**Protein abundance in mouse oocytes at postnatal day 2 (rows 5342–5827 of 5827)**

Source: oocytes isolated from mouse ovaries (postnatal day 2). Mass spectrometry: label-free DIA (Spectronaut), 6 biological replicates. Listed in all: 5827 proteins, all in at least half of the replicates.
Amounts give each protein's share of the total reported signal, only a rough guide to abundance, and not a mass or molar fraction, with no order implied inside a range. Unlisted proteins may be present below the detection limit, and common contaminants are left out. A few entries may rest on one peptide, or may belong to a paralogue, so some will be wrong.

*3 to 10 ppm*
- 1700067K01Rik
- 2410002F23Rik
- Abhd4
- Abtb1
- Acbd5
- Actmap
- Adam17
- Anapc4
- Arhgap44
- Arhgap5
- Atp2c2
- Atpsckmt
- Aurka
- Bbs2
- Bcas3
- Birc3
- Bloc1s6
- Bphl
- Brca2
- C1qtnf12
- Carmil2
- Ccdc107
- Ccdc186
- Ccno
- Cd164l2
- Cdc40
- Cdkal1
- Ciao3
- Cibar1
- Clasrp
- Cnn3
- Cox10
- Cox7b
- Csrp2
- Cstf2t
- Ctsl
- Cyb561d2
- Ddx31
- Dhx35
- Dhx57
- Dhx8
- Dis3l2
- Dock11
- Dpf3
- Dppa5a
- Ehmt1
- Eif4e1b
- Ensa
- Erc1
- Esyt3
- Fabp3
- Fbxo28
- Fbxo9
- Fbxw15
- Fcho1
- Ferry3
- Fnbp4
- Fyn
- Gab2
- Glt8d1
- Gm43738
- Gmeb2
- Gng5
- Golga7
- Gorasp1
- Gpam
- Gpr180
- Grb10
- Grn
- Gtf3c1
- Gtf3c3
- Hars2
- Haus7
- Hmmr
- Hrob
- Hs2st1
- Ift57
- Ift80
- Incenp
- Ints14
- Isyna1
- Kctd18
- Kctd9
- Kdm6a
- Klhl18
- Kmt2b
- Kri1
- Lamc1
- Lrrc8b
- Magea13
- Man1b1
- Man2a2
- Maob
- Map4k5
- Mapk8ip3
- Mapre3
- Marchf7
- Mast2
- Med14
- Metap1d
- Mmtag2
- Mrpl42
- Mthfd2
- Mtmr4
- Nagpa
- Ncapg2
- Necab2
- Nedd4
- Nfya
- Nipbl
- Nkiras1
- Nmi
- Npepl1
- Nsd1
- Nudt19
- Odf2
- Pagr1a
- Papss1
- Pcgf6
- Pdrg1
- Pex13
- Phf3
- Phf6
- Pip5k1b
- Pip5k1c
- Plxna1
- Pnisr
- Pnpla7
- Poglut1
- Polk
- Polr2j
- Ppie
- Prc1
- Prkag2
- Prkra
- Psmg4
- Ptgis
- Ptrh1
- Rab11fip4
- Rab5if
- Rb1cc1
- Rbsn
- Resf1
- Rfxap
- Rgs10
- Riok1
- Rnf31
- Rnls
- Rpf1
- Scamp5
- Scrg1
- Sfn
- Siah1b
- Ska2
- Slc25a42
- Slc33a1
- Slc38a10
- Smim12
- Smpdl3b
- Smyd2
- Snx16
- Spag5
- Spout1
- Spz1
- Ss18
- St7
- Stard3nl
- Synrg
- Tada3
- Taf5l
- Tasor2
- Tcf25
- Tmem177
- Tmsb15b1
- Tpm4
- Trrap
- Tsc22d4
- Tsen54
- Ttf1
- Tubal3
- Tubgcp5
- Tysnd1
- Ubxn7
- Usp38
- Utp18
- Utrn
- Vps8
- Wdr45b
- Wdr47
- Wdr73
- Wee2
- Xlr5c
- Xpo6
- Yaf2
- Zcchc2
- Zfand3
- Zfyve16
- Znf131
- Znf598
- Znf655

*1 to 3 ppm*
- Acad11
- Akr1b8
- Alg8
- Als2
- Ambra1
- Amn1
- Arhgap42
- Arhgef26
- Arl8a
- Arpc5
- Atf7ip
- Atg14
- Atp12a
- Aurkaip1
- Bcar3
- Bcl2l10
- Bltp1
- Brd8
- Brd9
- Cabin1
- Camk4
- Ccdc138
- Ccdc171
- Ccdc92
- Ccm2
- Cdca8
- Cebpz
- Cenph
- Cinp
- Ciz1
- Clcn6
- Cldn4
- Clptm1l
- Coa5
- Crybg1
- Crym
- Cyth1
- D6Ertd527e
- Dbn1
- Ddx25
- Dennd2b
- Dgkd
- Dipk2a
- Dnajc15
- Dph7
- Edem3
- Efcab14
- Eif4e3
- Elof1
- Ephx2
- Fbxw17
- Fbxw26
- Fhl1
- Foxo1
- Frmd8
- Fry
- Gabarapl2
- Gemin4
- Gm5478
- Gm7030
- Gpr107
- Gpsm2
- Gtse1
- Hps5
- Hsbp1
- Hspa12a
- Ice1
- Ift140
- Iftap
- Ilrun
- Ints9
- Ipcef1
- Ipp
- Iqgap3
- Izumo1r
- Jag2
- Jagn1
- Kansl3
- Kat6a
- Klhl9
- Knop1
- Kxd1
- Lama4
- Letmd1
- Lmbrd2
- Lsm8
- Lyst
- Map3k7
- Mapk7
- Mars2
- Mast4
- Mastl
- Mcrs1
- Mgat2
- Mindy1
- Mmel1
- Mocs1
- Morc3
- Mroh1
- Mrps12
- Msantd5
- Mtco1
- Mtres1
- Mttp
- Ncapd2
- Nfkb1
- Ngdn
- Nherf2
- Nkrf
- Nlrp2
- Notch2
- Npc2
- Nucks1
- Nudt1
- Nudt7
- Osbpl2
- Pacsin3
- Patj
- Pex26
- Phf14
- Piwil1
- Pla2g12a
- Pnma5
- Poc1a
- Polg2
- Polr2d
- Pstpip1
- Ptov1
- Ptpn12
- Purb
- Q9CRC3 UPF0235 protein C15orf40 homolog
- Rab33b
- Rabl2
- Rapgef2
- Rbis
- Rbm7
- Rcbtb1
- Rcbtb2
- Recql5
- Rffl
- Rmc1
- Rnaseh1
- Rpgrip1l
- Rspry1
- S100a10
- Sgf29
- Sgsm3
- Sh3bp2
- Shroom4
- Skap2
- Slc23a2
- Slc35f2
- Smc5
- Smim10l3
- Smim14
- Spint2
- Spty2d1
- Stk39
- Stxbp3
- Stxbp4
- Svep1
- Tanc2
- Taok2
- Taok3
- Tmem131l
- Tmem175
- Tmem39b
- Tmem59
- Tor1a
- Tradd
- Trpm6
- Tspan9
- Txnl4a
- Ube2j1
- Unk
- Uqcr11
- Usp11
- Usp42
- Vps41
- Wbp2nl
- Wdfy1
- Wiz
- Zc3h6
- Zfand5

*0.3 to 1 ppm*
- Aamp
- Agrn
- Ak3
- Ampd2
- Arl6ip4
- Atp11a
- Atp6v0c
- Atp7a
- Birc2
- Cactin
- Capg
- Ccdc126
- Chd6
- Cks1b
- Ddah2
- Dhdh
- Dipk1b
- Dtwd2
- Dync2i2
- E2f5
- Ebag9
- Evl
- Fam104a
- Fastkd5
- Fbxo42
- Ftsj3
- Gpr108
- Ino80c
- Inpp1
- Kif15
- Kif5a
- Laptm4a
- Mcfd2
- Mier2
- Ms4a1
- Mtfr1
- N4bp1
- Ncald
- Ncam1
- Olfr1404
- Phykpl
- Pklr
- Pkp2
- Polr3h
- Prkg2
- Ralb
- Rrp8
- Selenos
- Slc39a6
- Smarcad1
- Smg6
- Stard13
- Suds3
- Tbc1d22a
- Tmem192
- Tmem42
- Tpra1
- Tspan33
- Tvp23b
- Wdr45
- Wdr53
- Zmym2

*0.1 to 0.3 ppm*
- Acap2
- Ankrd52
- Ccdc191
- Ehmt2
- Gpatch1
- Nbea
- Pdlim1
- Ptprk
- Rtl4
- Sycp1
- Vps13b

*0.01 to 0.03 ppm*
- Dph2
- Ftl1
- Gon7
- Mthfsl
- Ramac
- Tex13d
- Wdr19

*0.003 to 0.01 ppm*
- Bsn
- Chd1
- Dnah5/Dnah8
- Gm50478
- Inpp5b
- Ms4a14
- Mtmr6
- Pigx
- Polr2k
- Rmi1
- Senp1
- Tada1
- Tmod2
- Ugt1a10
- Usp26
- Utp23
- Wbp2

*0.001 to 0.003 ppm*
- Creb1
- Crtc1
- Notch3
- Rps6ka6
- Ttc39a